# VPS37C VPS37C subunit of ESCRT-I in Sus scrofa

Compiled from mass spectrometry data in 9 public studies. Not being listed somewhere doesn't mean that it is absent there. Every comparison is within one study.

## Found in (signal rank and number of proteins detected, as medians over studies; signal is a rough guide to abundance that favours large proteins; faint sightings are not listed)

• longissimus dorsi muscle  #1600 of 5100 (1 study)
• fermented sausage (Sus scrofa with Lactococcus lactis)  #1100 of 1900 (1 study)
• anterior pituitary cells  #2900 of 6400 (1 study)
• endometrium  #2900 of 5100 (1 study)
• lung  #2800 of 4600 (1 study)
• left ventricle  #3100 of 5000 (1 study)
• right atrium  #3400 of 5200 (1 study)
• right ventricle  #3500 of 5000 (1 study)
• pancreas  #4300 of 6500 (2 studies, 4200 to 4300)

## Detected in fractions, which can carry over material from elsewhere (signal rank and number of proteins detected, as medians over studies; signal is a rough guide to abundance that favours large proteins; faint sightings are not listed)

• seminal plasma, extracellular vesicles  #190 of 970 (1 study)

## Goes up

• 6 months vs 0 months old, small-body Lijiang pigs [longissimus dorsi muscle of small-body Lijiang pigs]: 1.8x (n=3)